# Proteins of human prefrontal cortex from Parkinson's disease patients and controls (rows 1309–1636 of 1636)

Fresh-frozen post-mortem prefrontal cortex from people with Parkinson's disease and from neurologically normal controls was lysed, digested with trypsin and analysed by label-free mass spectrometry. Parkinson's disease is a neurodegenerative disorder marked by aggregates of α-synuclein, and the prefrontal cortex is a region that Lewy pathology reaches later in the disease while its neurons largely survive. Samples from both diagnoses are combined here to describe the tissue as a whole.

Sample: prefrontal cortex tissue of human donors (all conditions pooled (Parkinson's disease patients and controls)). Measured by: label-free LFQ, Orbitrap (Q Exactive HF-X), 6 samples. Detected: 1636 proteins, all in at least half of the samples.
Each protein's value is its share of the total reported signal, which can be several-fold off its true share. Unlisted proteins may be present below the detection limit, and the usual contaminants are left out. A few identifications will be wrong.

• PTGES2 – Prostaglandin E synthase 2 [Q9H7Z7]: 10 ppm
• SYNGR3 – Synaptogyrin-3 [O43761]: 10 ppm
• PSMF1 – Proteasome inhibitor PI31 subunit [Q92530]: 9.9 ppm
• KCNAB2 – Voltage-gated potassium channel subunit beta-2 [Q13303]: 9.9 ppm
• FTO – Alpha-ketoglutarate-dependent dioxygenase FTO [A0A1B0GVH5]: 9.8 ppm
• GM2A – Ganglioside GM2 activator [P17900]: 9.8 ppm
• ITIH4 – ITIH4 protein [B7ZKJ8]: 9.8 ppm
• TOMM70 – Mitochondrial import receptor subunit TOM70 [O94826]: 9.8 ppm
• PSMD4 – 26S proteasome non-ATPase regulatory subunit 4 [Q5VWC4]: 9.7 ppm
• AIMP1 – Aminoacyl tRNA synthase complex-interacting multifunctional protein 1 [Q12904]: 9.7 ppm
• MCCC2 – Methylcrotonoyl-CoA carboxylase beta chain, mitochondrial [Q9HCC0]: 9.6 ppm
• SHTN1 – Shootin-1 [A0MZ66]: 9.6 ppm
• SLC17A7 – Vesicular glutamate transporter 1 [Q9P2U7]: 9.6 ppm
• PIP4K2B – Phosphatidylinositol 5-phosphate 4-kinase type-2 beta [P78356]: 9.6 ppm
• ADK – Adenosine kinase [P55263]: 9.5 ppm
• MAPRE2 – Microtubule-associated protein RP/EB family member 2 [Q15555]: 9.5 ppm
• EIF2S2 – Eukaryotic translation initiation factor 2 subunit 2 [P20042]: 9.4 ppm
• NPTN – Neuroplastin [Q9Y639]: 9.3 ppm
• AP1M1 – AP-1 complex subunit mu-1 [Q9BXS5]: 9.3 ppm
• GAPDHS – Glyceraldehyde-3-phosphate dehydrogenase, testis-specific [O14556]: 9.2 ppm
• SERPINE2 – Glia-derived nexin [P07093]: 9.2 ppm
• GGPS1 – Geranylgeranyl pyrophosphate synthase [O95749]: 9.2 ppm
• B4GAT1 – Beta-1,4-glucuronyltransferase 1 [O43505]: 9.1 ppm
• OAT – Ornithine aminotransferase, mitochondrial [P04181]: 9 ppm
• SERBP1 – SERPINE1 mRNA-binding protein 1 [Q8NC51]: 9 ppm
• RPS11 – Small ribosomal subunit protein uS17 [P62280]: 9 ppm
• SRPK2 – SRSF protein kinase 2 [P78362]: 9 ppm
• FDXR – NADPH:adrenodoxin oxidoreductase, mitochondrial [A0A0A0MT64]: 9 ppm
• NUMBL – Numb-like protein [Q9Y6R0]: 9 ppm
• ABLIM1 – Actin-binding LIM protein 1 [O14639]: 8.9 ppm
• SYAP1 – Synapse-associated protein 1 [Q96A49]: 8.9 ppm
• HBG1 – Hemoglobin subunit gamma-1 [P69891]: 8.9 ppm
• SNX5 – Sorting nexin-5 [Q9Y5X3]: 8.9 ppm
• SDHA – Succinate dehydrogenase [ubiquinone] flavoprotein subunit, mitochondrial [P31040]: 8.9 ppm
• GSPT1 – Eukaryotic peptide chain release factor GTP-binding subunit ERF3A [P15170]: 8.8 ppm
• CYTH2 – Cytohesin-2 [A0A0D9SFG6]: 8.8 ppm
• HNRNPH1 – Heterogeneous nuclear ribonucleoprotein H [G8JLB6]: 8.7 ppm
• ACADS – Short-chain specific acyl-CoA dehydrogenase, mitochondrial [P16219]: 8.7 ppm
• CHMP2A – Charged multivesicular body protein 2a [O43633]: 8.7 ppm
• GET3 – ATPase GET3 [O43681]: 8.7 ppm
• FSD1 – Fibronectin type III and SPRY domain-containing protein 1 [Q9BTV5]: 8.7 ppm
• ATL1 – Atlastin-1 [Q8WXF7]: 8.6 ppm
• NAMPT – Nicotinamide phosphoribosyltransferase [P43490]: 8.6 ppm
• TMPO – Lamina-associated polypeptide 2, isoform alpha [P42166]: 8.6 ppm
• EIF3CL – Eukaryotic translation initiation factor 3 subunit C-like protein [B5ME19]: 8.5 ppm
• OGFRL1 – Opioid growth factor receptor-like protein 1 [Q5TC84]: 8.5 ppm
• IGHG4 – Immunoglobulin heavy constant gamma 4 [P01861]: 8.5 ppm
• COMT – Catechol O-methyltransferase [P21964]: 8.5 ppm
• PDLIM5 – PDZ and LIM domain protein 5 [Q96HC4]: 8.4 ppm
• H0YHG0 – DnaJ homolog subfamily C member 14: 8.3 ppm
• DUT – Deoxyuridine 5'-triphosphate nucleotidohydrolase, mitochondrial [P33316]: 8.3 ppm
• IST1 – IST1 homolog [P53990]: 8.3 ppm
• SERPINB1 – Leukocyte elastase inhibitor [P30740]: 8.2 ppm
• TCEAL6 – Transcription elongation factor A protein-like 6 [Q6IPX3]: 8.2 ppm
• PGAM4 – Probable phosphoglycerate mutase 4 [Q8N0Y7]: 8.2 ppm
• FAU – 40S ribosomal protein S30 [E9PR30]: 8.1 ppm
• PRPF19 – Pre-mRNA-processing factor 19 [Q9UMS4]: 8.1 ppm
• DCTN4 – Dynactin subunit 4 [Q9UJW0]: 8 ppm
• SLC25A3 – Solute carrier family 25 member 3 [Q00325]: 8 ppm
• AAMDC – Mth938 domain-containing protein [E9PR47]: 7.9 ppm
• SMAP – Small acidic protein [O00193]: 7.9 ppm
• SMAP1 – Stromal membrane-associated protein 1 [Q8IYB5]: 7.9 ppm
• SLC1A3 – Excitatory amino acid transporter 1 [P43003]: 7.9 ppm
• ASL – Argininosuccinate lyase [P04424]: 7.9 ppm
• MGST3 – Microsomal glutathione S-transferase 3 [Q5VV89]: 7.8 ppm
• PPM1B – Protein phosphatase 1B [O75688]: 7.8 ppm
• SAA2-SAA4 – SAA2-SAA4 readthrough [A0A096LPE2]: 7.8 ppm
• OSGEP – tRNA N6-adenosine threonylcarbamoyltransferase [Q9NPF4]: 7.8 ppm
• PRRT3 – Proline-rich transmembrane protein 3 [Q5FWE3]: 7.8 ppm
• ACTR1B – Beta-centractin [P42025]: 7.8 ppm
• PLA2G4B – Cytosolic phospholipase A2 beta [P0C869]: 7.8 ppm
• RPS21 – 40S ribosomal protein S21 [Q9BYK1]: 7.7 ppm
• ANP32B – Acidic leucine-rich nuclear phosphoprotein 32 family member B [Q92688]: 7.7 ppm
• DPY30 – Protein dpy-30 homolog [Q9C005]: 7.7 ppm
• RACK1 – Small ribosomal subunit protein RACK1 [P63244]: 7.7 ppm
• MAP2K4 – Dual specificity mitogen-activated protein kinase kinase 4 [P45985]: 7.6 ppm
• EIF3F – Eukaryotic translation initiation factor 3 subunit F [O00303]: 7.6 ppm
• HYPK – Huntingtin-interacting protein K [Q9NX55]: 7.6 ppm
• PSMD6 – 26S proteasome non-ATPase regulatory subunit 6 [Q15008]: 7.5 ppm
• PHYHIP – Phytanoyl-CoA hydroxylase-interacting protein [Q92561]: 7.5 ppm
• NAA10 – N-alpha-acetyltransferase 10 [P41227]: 7.5 ppm
• KIF21A – Kinesin-like protein KIF21A [Q7Z4S6]: 7.4 ppm
• ADI1 – Acireductone dioxygenase [Q9BV57]: 7.4 ppm
• CRABP1 – Cellular retinoic acid-binding protein 1 [P29762]: 7.4 ppm
• E7EVH7 – Kinesin light chain: 7.4 ppm
• RPL29 – Large ribosomal subunit protein eL29 [P47914]: 7.4 ppm
• MECR – Enoyl-[acyl-carrier-protein] reductase, mitochondrial [Q9BV79]: 7.3 ppm
• RTRAF – RNA transcription, translation and transport factor protein [Q9Y224]: 7.2 ppm
• IDI1 – Isopentenyl-diphosphate Delta-isomerase 1 [Q13907]: 7.2 ppm
• ARL6IP5 – PRA1 family protein 3 [O75915]: 7.2 ppm
• U2AF2 – Splicing factor U2AF 65 kDa subunit [P26368]: 7.1 ppm
• MMUT – Methylmalonyl-CoA mutase, mitochondrial [P22033]: 7 ppm
• ATP5PD – ATP synthase peripheral stalk subunit d, mitochondrial [O75947]: 7 ppm
• GNAI2 – Guanine nucleotide-binding protein G(i) subunit alpha-2 [P04899]: 7 ppm
• LMNA – Prelamin-A/C [P02545]: 7 ppm
• TPRG1L – Tumor protein p63-regulated gene 1-like protein [Q5T0D9]: 6.9 ppm
• NACA – Nascent polypeptide-associated complex subunit alpha, muscle-specific form [E9PAV3]: 6.9 ppm
• RPS5 – Small ribosomal subunit protein uS7 [P46782]: 6.9 ppm
• IGHA2 – Immunoglobulin heavy constant alpha 2 [A0A0G2JMB2]: 6.9 ppm
• RPS23 – Small ribosomal subunit protein uS12 [P62266]: 6.9 ppm
• GCA – Grancalcin [P28676]: 6.8 ppm
• NPC2 – NPC intracellular cholesterol transporter 2 [G3V3D1]: 6.8 ppm
• RPL7A – Large ribosomal subunit protein eL8 [P62424]: 6.8 ppm
• MTSS2 – Protein MTSS 2 [Q765P7]: 6.8 ppm
• UBAP2L – Ubiquitin-associated protein 2-like [Q14157]: 6.8 ppm
• CAMK2G – Calcium/calmodulin-dependent protein kinase type II subunit gamma [Q13555]: 6.7 ppm
• ADH1B – All-trans-retinol dehydrogenase [NAD(+)] ADH1B [P00325]: 6.7 ppm
• S100A16 – Protein S100-A16 [Q96FQ6]: 6.7 ppm
• EIF3B – Eukaryotic translation initiation factor 3 subunit B [P55884]: 6.7 ppm
• TPM2 – Tropomyosin beta chain [Q5TCU8]: 6.6 ppm
• HMGCL – Hydroxymethylglutaryl-CoA lyase, mitochondrial [P35914]: 6.6 ppm
• CLIP1 – CAP-Gly domain-containing linker protein 1 [P30622]: 6.6 ppm
• CPNE1 – Copine-1 [B0QZ18]: 6.6 ppm
• NLN – Neurolysin, mitochondrial [Q9BYT8]: 6.6 ppm
• RPL17 – Large ribosomal subunit protein uL22 [P18621]: 6.6 ppm
• CBX3 – Chromobox protein homolog 3 [Q13185]: 6.6 ppm
• LSM5 – U6 snRNA-associated Sm-like protein LSm5 [Q9Y4Y9]: 6.5 ppm
• FXN – Frataxin, mitochondrial [Q16595]: 6.5 ppm
• ELAVL1 – ELAV-like protein 1 [Q15717]: 6.5 ppm
• PACS1 – Phosphofurin acidic cluster sorting protein 1 [Q6VY07]: 6.4 ppm
• EIF3A – Eukaryotic translation initiation factor 3 subunit A [Q14152]: 6.3 ppm
• FAM98B – Protein FAM98B [Q52LJ0]: 6.3 ppm
• MCRIP1 – HCG1818442, isoform CRA_a [I3L4Q0]: 6.3 ppm
• ACSS3 – Acyl-CoA synthetase short-chain family member 3, mitochondrial [Q9H6R3]: 6.3 ppm
• CTNNA2 – Catenin alpha-2 [P26232]: 6.3 ppm
• RPL11 – Large ribosomal subunit protein uL5 [P62913]: 6.3 ppm
• CUTC – Copper homeostasis protein cutC homolog [Q9NTM9]: 6.3 ppm
• RPL10 – Large ribosomal subunit protein uL16 [P27635]: 6.3 ppm
• LSM8 – U6 snRNA-associated Sm-like protein LSm8 [O95777]: 6.2 ppm
• H2BC11 – Histone H2B type 1-J [P06899]: 6.2 ppm
• PLXNA1 – Plexin-A1 [Q9UIW2]: 6.2 ppm
• COPS9 – COP9 signalosome complex subunit 9 [Q8WXC6]: 6.2 ppm
• ATP5F1C – ATP synthase F(1) complex subunit gamma, mitochondrial [P36542]: 6.1 ppm
• PTBP1 – Polypyrimidine tract-binding protein 1 [A0A0U1RRM4]: 6.1 ppm
• ABLIM2 – Actin-binding LIM protein 2 [F5GYR0]: 6.1 ppm
• CADM1 – Cell adhesion molecule 1 [Q9BY67]: 6 ppm
• ATXN10 – Ataxin-10 [Q9UBB4]: 6 ppm
• MDP1 – Magnesium-dependent phosphatase 1 [Q86V88]: 6 ppm
• CASKIN1 – Caskin-1 [Q8WXD9]: 5.9 ppm
• SCAI – Protein SCAI [Q8N9R8]: 5.9 ppm
• CCDC6 – Coiled-coil domain-containing protein 6 [Q16204]: 5.9 ppm
• DHX15 – ATP-dependent RNA helicase DHX15 [O43143]: 5.9 ppm
• WDR44 – WD repeat-containing protein 44 [Q5JSH3]: 5.9 ppm
• RPL19 – Large ribosomal subunit protein eL19 [P84098]: 5.9 ppm
• SUMO2 – Small ubiquitin-related modifier 2 [P61956]: 5.9 ppm
• GPT – Alanine aminotransferase 1 [P24298]: 5.8 ppm
• UBE2D2 – Ubiquitin-conjugating enzyme E2 D2 [P62837]: 5.8 ppm
• PLBD2 – Putative phospholipase B-like 2 [Q8NHP8]: 5.8 ppm
• PRELP – Prolargin [P51888]: 5.8 ppm
• RAB4B – Ras-related protein Rab-4B [P61018]: 5.8 ppm
• BCAM – Basal cell adhesion molecule [P50895]: 5.8 ppm
• SEZ6L2 – Seizure 6-like protein 2 [A0A087WYL5]: 5.7 ppm
• CHI3L1 – Chitinase-3-like protein 1 [P36222]: 5.7 ppm
• SUCLG2 – Succinate--CoA ligase [GDP-forming] subunit beta, mitochondrial [Q96I99]: 5.7 ppm
• VDAC2 – Non-selective voltage-gated ion channel VDAC2 [P45880]: 5.7 ppm
• SYNCRIP – Heterogeneous nuclear ribonucleoprotein Q [O60506]: 5.6 ppm
• SEPT10 – Septin 10, isoform CRA_c [B5ME97]: 5.6 ppm
• BROX – BRO1 domain-containing protein BROX [Q5VW32]: 5.6 ppm
• RPL5 – Large ribosomal subunit protein uL18 [P46777]: 5.6 ppm
• PRDX4 – Peroxiredoxin-4 [Q13162]: 5.5 ppm
• RPL10A – Large ribosomal subunit protein uL1 [P62906]: 5.5 ppm
• WIPF3 – WAS/WASL-interacting protein family member 3 [A0A0A0MSG0]: 5.4 ppm
• DYNLL1 – Dynein light chain 1, cytoplasmic [P63167]: 5.4 ppm
• SND1 – Staphylococcal nuclease domain-containing protein 1 [Q7KZF4]: 5.4 ppm
• CBR3 – Carbonyl reductase [NADPH] 3 [O75828]: 5.4 ppm
• CARM1 – Histone-arginine methyltransferase CARM1 [Q86X55]: 5.3 ppm
• FAM136A – Protein FAM136A [Q96C01]: 5.3 ppm
• CEP41 – Centrosomal protein of 41 kDa [Q9BYV8]: 5.3 ppm
• BCAT2 – Branched-chain-amino-acid aminotransferase [M0QXF9]: 5.3 ppm
• A1BG – Alpha-1B-glycoprotein [P04217]: 5.3 ppm
• EPM2A – Laforin [O95278]: 5.2 ppm
• CIRBP – Cold-inducible RNA-binding protein [Q14011]: 5.2 ppm
• MCEE – Methylmalonyl-CoA epimerase, mitochondrial [Q96PE7]: 5 ppm
• KCTD16 – BTB/POZ domain-containing protein KCTD16 [Q68DU8]: 5 ppm
• GMPR – GMP reductase 1 [P36959]: 5 ppm
• UBQLN2 – Ubiquilin-2 [Q9UHD9]: 5 ppm
• ITPA – Inosine triphosphate pyrophosphatase [Q9BY32]: 4.9 ppm
• A0A1W2PP11 – Presenilin-associated rhomboid-like protein, mitochondrial: 4.9 ppm
• B4E1Z4 – cDNA FLJ55673, highly similar to Complement factor B (EC 3.4.21.47): 4.9 ppm
• RMDN3 – Regulator of microtubule dynamics protein 3 [Q96TC7]: 4.8 ppm
• RPL18A – Large ribosomal subunit protein eL20 [Q02543]: 4.8 ppm
• MAGI2 – Membrane-associated guanylate kinase, WW and PDZ domain-containing protein 2 [Q86UL8]: 4.7 ppm
• ETHE1 – Persulfide dioxygenase ETHE1, mitochondrial [M0QXB5]: 4.7 ppm
• SEPTIN4 – Septin-4 [O43236]: 4.7 ppm
• MECP2 – Methyl-CpG-binding protein 2 [P51608]: 4.7 ppm
• RAB11A – Ras-related protein Rab-11A [P62491]: 4.7 ppm
• CFH – Complement factor H [P08603]: 4.7 ppm
• CHURC1-FNTB – CHURC1-FNTB readthrough [B4DL54]: 4.6 ppm
• PREX2 – Phosphatidylinositol 3,4,5-trisphosphate-dependent Rac exchanger 2 protein [Q70Z35]: 4.6 ppm
• CYB5R1 – NADH-cytochrome b5 reductase 1 [Q9UHQ9]: 4.6 ppm
• CTH – Cystathionine gamma-lyase [P32929]: 4.5 ppm
• NOVA1 – RNA-binding protein Nova-1 [P51513]: 4.5 ppm
• ABCE1 – ATP-binding cassette sub-family E member 1 [P61221]: 4.5 ppm
• EIF3D – Eukaryotic translation initiation factor 3 subunit D [O15371]: 4.4 ppm
• SNRPD1 – Small nuclear ribonucleoprotein Sm D1 [P62314]: 4.4 ppm
• VTA1 – Vacuolar protein sorting-associated protein VTA1 homolog [Q9NP79]: 4.3 ppm
• IGKV2-40 – Immunoglobulin kappa variable 2-40 [A0A087WW87]: 4.3 ppm
• DIRAS2 – GTP-binding protein Di-Ras2 [Q96HU8]: 4.3 ppm
• RPL13A – 60S ribosomal protein L13a [M0QYS1]: 4.3 ppm
• C1QC – Complement C1q subcomponent subunit C [P02747]: 4.2 ppm
• SNRPB – Small nuclear ribonucleoprotein-associated proteins B and B' [P14678]: 4.2 ppm
• PCCB – Propionyl-CoA carboxylase beta chain, mitochondrial [E7EX59]: 4.2 ppm
• LRRC20 – Leucine-rich repeat-containing protein 20 [Q8TCA0]: 4.2 ppm
• SEC31A – Protein transport protein Sec31A [D6REX3]: 4.2 ppm
• HINT3 – Adenosine 5'-monophosphoramidase HINT3 [Q9NQE9]: 4.1 ppm
• CTSH – Pro-cathepsin H [P09668]: 4.1 ppm
• ACAD8 – Isobutyryl-CoA dehydrogenase, mitochondrial [Q9UKU7]: 4.1 ppm
• DEK – Protein DEK [P35659]: 4.1 ppm
• XPO7 – Exportin-7 [E7ESC6]: 4 ppm
• A0A0B4J2A0 – Sedoheptulokinase: 4 ppm
• ALDH16A1 – Aldehyde dehydrogenase family 16 member A1 [Q8IZ83]: 3.9 ppm
• UBA52 – Ubiquitin-60S ribosomal protein L40 [M0R2S1]: 3.9 ppm
• DFFA – DNA fragmentation factor subunit alpha [O00273]: 3.9 ppm
• ATP2B4 – Plasma membrane calcium-transporting ATPase 4 [P23634]: 3.9 ppm
• GSKIP – GSK3B-interacting protein [Q9P0R6]: 3.8 ppm
• EHD2 – EH domain-containing protein 2 [Q9NZN4]: 3.7 ppm
• ITIH2 – Inter-alpha-trypsin inhibitor heavy chain H2 [P19823]: 3.7 ppm
• ENDOD1 – Endonuclease domain-containing 1 protein [O94919]: 3.7 ppm
• AP3S1 – AP-3 complex subunit sigma-1 [Q92572]: 3.7 ppm
• AMER2 – APC membrane recruitment protein 2 [Q8N7J2]: 3.6 ppm
• RAB4A – Ras-related protein Rab-4A [P20338]: 3.5 ppm
• TJP2 – Tight junction protein ZO-2 [A0A1B0GTW1]: 3.5 ppm
• RPL27A – Large ribosomal subunit protein uL15 [P46776]: 3.4 ppm
• TBCE – Tubulin-specific chaperone E [Q15813]: 3.4 ppm
• SEMA4D – Semaphorin-4D [Q92854]: 3.4 ppm
• SCP2 – Sterol carrier protein 2 [P22307]: 3.4 ppm
• API5 – Apoptosis inhibitor 5 [Q9BZZ5]: 3.4 ppm
• PSMC2 – 26S proteasome regulatory subunit 7 [P35998]: 3.3 ppm
• CRTAC1 – Cartilage acidic protein 1 [Q9NQ79]: 3.3 ppm
• TYMP – Thymidine phosphorylase [P19971]: 3.3 ppm
• PDE6D – Retinal rod rhodopsin-sensitive cGMP 3',5'-cyclic phosphodiesterase subunit delta [O43924]: 3.3 ppm
• PPP2R5C – Serine/threonine-protein phosphatase 2A 56 kDa regulatory subunit gamma isoform [Q13362]: 3.2 ppm
• RPS12 – Small ribosomal subunit protein eS12 [P25398]: 3.2 ppm
• DCLK2 – Serine/threonine-protein kinase DCLK2 [Q8N568]: 3.2 ppm
• RHOC – Rho-related GTP-binding protein RhoC [P08134]: 3.2 ppm
• GLB1 – Beta-galactosidase [P16278]: 3.1 ppm
• ACTG2 – Actin, gamma-enteric smooth muscle [P63267]: 3.1 ppm
• NDUFV1 – NADH dehydrogenase [ubiquinone] flavoprotein 1, mitochondrial [P49821]: 3.1 ppm
• NRXN3 – Neurexin-3-beta [A0A0U1RQC5]: 3.1 ppm
• PSMC3 – 26S proteasome regulatory subunit 6A [P17980]: 3.1 ppm
• MAN2C1 – Alpha-mannosidase 2C1 [Q9NTJ4]: 3 ppm
• MBLAC1 – Metallo-beta-lactamase domain-containing protein 1 [A4D2B0]: 3 ppm
• FMOD – Fibromodulin [Q06828]: 3 ppm
• FAM107B – Protein FAM107B [Q9H098]: 3 ppm
• TMA7 – Translation machinery-associated protein 7 [Q9Y2S6]: 3 ppm
• ELAVL3 – ELAV-like protein 3 [Q14576]: 3 ppm
• DERA – Deoxyribose-phosphate aldolase [Q9Y315]: 2.9 ppm
• IPO7 – Importin-7 [O95373]: 2.9 ppm
• SLC3A2 – Amino acid transporter heavy chain SLC3A2 [P08195]: 2.9 ppm
• TSTD1 – Thiosulfate:glutathione sulfurtransferase [Q8NFU3]: 2.8 ppm
• DTNA – Dystrobrevin alpha [Q9Y4J8]: 2.8 ppm
• GRK2 – Beta-adrenergic receptor kinase 1 [P25098]: 2.8 ppm
• MOB1B – MOB kinase activator 1B [Q7L9L4]: 2.8 ppm
• MMAB – Corrinoid adenosyltransferase MMAB [Q96EY8]: 2.7 ppm
• AMPD3 – AMP deaminase 3 [Q01432]: 2.7 ppm
• HPCAL1 – Hippocalcin-like protein 1 [P37235]: 2.7 ppm
• SYNGR1 – Synaptogyrin-1 [O43759]: 2.7 ppm
• ATG4B – Cysteine protease ATG4B [Q9Y4P1]: 2.6 ppm
• MYH9 – Myosin-9 [P35579]: 2.6 ppm
• MCAM – Cell surface glycoprotein MUC18 [P43121]: 2.6 ppm
• AKR7L – Aflatoxin B1 aldehyde reductase member 4 [Q8NHP1]: 2.6 ppm
• NPLOC4 – Nuclear protein localization protein 4 homolog [Q8TAT6]: 2.5 ppm
• PRR36 – Proline-rich protein 36 [Q9H6K5]: 2.5 ppm
• CASTOR2 – Cytosolic arginine sensor for mTORC1 subunit 2 [A6NHX0]: 2.5 ppm
• CISD1 – CDGSH iron-sulfur domain-containing protein 1 [Q9NZ45]: 2.4 ppm
• SERPINI1 – Neuroserpin [Q99574]: 2.4 ppm
• NONO – Non-POU domain-containing octamer-binding protein [Q15233]: 2.4 ppm
• H3-7 – Histone H3-7 [Q5TEC6]: 2.4 ppm
• RTN4RL2 – Reticulon-4 receptor-like 2 [Q86UN3]: 2.3 ppm
• ACTBL2 – Beta-actin-like protein 2 [Q562R1]: 2.3 ppm
• LETM1 – Mitochondrial proton/calcium exchanger protein [O95202]: 2.3 ppm
• HMBS – Porphobilinogen deaminase [P08397]: 2.3 ppm
• NUDCD3 – NudC domain-containing protein 3 [Q8IVD9]: 2.2 ppm
• SRCIN1 – SRC kinase-signaling inhibitor 1 [A0A087X165]: 2.2 ppm
• TFAM – Transcription factor A, mitochondrial [Q00059]: 2.2 ppm
• TBC1D10B – TBC1 domain family member 10B [Q4KMP7]: 2.2 ppm
• CYGB – Cytoglobin [K7EMC7]: 2.2 ppm
• SV2B – Synaptic vesicle glycoprotein 2B [Q7L1I2]: 2.1 ppm
• AKT3 – RAC-gamma serine/threonine-protein kinase [Q9Y243]: 2.1 ppm
• ACTR10 – Actin-related protein 10 [Q9NZ32]: 2.1 ppm
• RPL21 – Large ribosomal subunit protein eL21 [P46778]: 2.1 ppm
• TRIR – Telomerase RNA component interacting RNase [Q9BQ61]: 2 ppm
• USO1 – General vesicular transport factor p115 [O60763]: 2 ppm
• AP1G1 – AP-1 complex subunit gamma-1 [O43747]: 2 ppm
• PPP1R12A – Protein phosphatase 1 regulatory subunit 12A [O14974]: 2 ppm
• PPP1CC – Serine/threonine-protein phosphatase PP1-gamma catalytic subunit [P36873]: 1.9 ppm
• CD99L2 – CD99 antigen-like protein 2 [Q8TCZ2]: 1.9 ppm
• DCTD – Deoxycytidylate deaminase [P32321]: 1.8 ppm
• PRKDC – DNA-dependent protein kinase catalytic subunit [P78527]: 1.8 ppm
• PSMD14 – 26S proteasome non-ATPase regulatory subunit 14 [O00487]: 1.8 ppm
• H2AC18 – Histone H2A type 2-A [Q6FI13]: 1.8 ppm
• DYNC1I2 – Cytoplasmic dynein 1 intermediate chain 2 [Q13409]: 1.7 ppm
• PSMC4 – 26S proteasome regulatory subunit 6B [P43686]: 1.7 ppm
• PSMD12 – 26S proteasome non-ATPase regulatory subunit 12 [O00232]: 1.7 ppm
• HSPE1-MOB4 – HSPE1-MOB4 readthrough [S4R3N1]: 1.6 ppm
• ERP44 – Endoplasmic reticulum resident protein 44 [Q9BS26]: 1.5 ppm
• STUB1 – E3 ubiquitin-protein ligase CHIP [Q9UNE7]: 1.4 ppm
• RPS27A – Ubiquitin-ribosomal protein eS31 fusion protein [P62979]: 1.4 ppm
• ADA – Adenosine deaminase [P00813]: 1.4 ppm
• SRRT – Serrate RNA effector molecule homolog [Q9BXP5]: 1.4 ppm
• APLP2 – Amyloid beta precursor like protein 2 [Q06481]: 1.4 ppm
• APOB – Apolipoprotein B-100 [P04114]: 1.3 ppm
• OPA1 – Dynamin-like GTPase OPA1, mitochondrial [O60313]: 1.3 ppm
• WASHC2C – WASH complex subunit 2C [Q9Y4E1]: 1.3 ppm
• HNRNPDL – Heterogeneous nuclear ribonucleoprotein D-like [O14979]: 1.3 ppm
• RPLP0 – Large ribosomal subunit protein uL10 [P05388]: 1.3 ppm
• PMPCA – Mitochondrial-processing peptidase subunit alpha [Q10713]: 1.3 ppm
• PTBP2 – Polypyrimidine tract-binding protein 2 [Q9UKA9]: 1.3 ppm
• DCTN6 – Dynactin subunit 6 [O00399]: 1.2 ppm
• TPR – Nucleoprotein TPR [P12270]: 1.2 ppm
• HP1BP3 – Heterochromatin protein 1-binding protein 3 [Q5SSJ5]: 1.2 ppm
• RBMXL1 – RNA binding motif protein, X-linked-like-1 [Q96E39]: 1.1 ppm
• DKK3 – Dickkopf-related protein 3 [F6SYF8]: 1.1 ppm
• HMGN4 – High mobility group nucleosome-binding domain-containing protein 4 [O00479]: 1 ppm
• SLC25A4 – ADP/ATP translocase 1 [P12235]: 0.96 ppm
• TRAP1 – Heat shock protein 75 kDa, mitochondrial [Q12931]: 0.78 ppm
• GNAQ – Guanine nucleotide-binding protein G(q) subunit alpha [P50148]: 0.77 ppm
• BID – BH3-interacting domain death agonist [P55957]: 0.72 ppm
• NAGA – Alpha-N-acetylgalactosaminidase [P17050]: 0.7 ppm
• LSM7 – U6 snRNA-associated Sm-like protein LSm7 [Q9UK45]: 0.67 ppm
• LAGE3 – EKC/KEOPS complex subunit LAGE3 [Q14657]: 0.67 ppm
• HDGFL2 – Hepatoma-derived growth factor-related protein 2 [Q7Z4V5]: 0.51 ppm
• SLC25A6 – ADP/ATP translocase 3 [P12236]: 0.5 ppm
• USP5 – Ubiquitin carboxyl-terminal hydrolase 5 [P45974]: 0.49 ppm
• OGDHL – 2-oxoglutarate dehydrogenase-like, mitochondrial [Q9ULD0]: 0.48 ppm
• OGN – Mimecan [P20774]: 0.47 ppm
• A0A1B0GUL7 – Uncharacterized protein: 0.47 ppm
• HPCA – Neuron-specific calcium-binding protein hippocalcin [P84074]: 0.45 ppm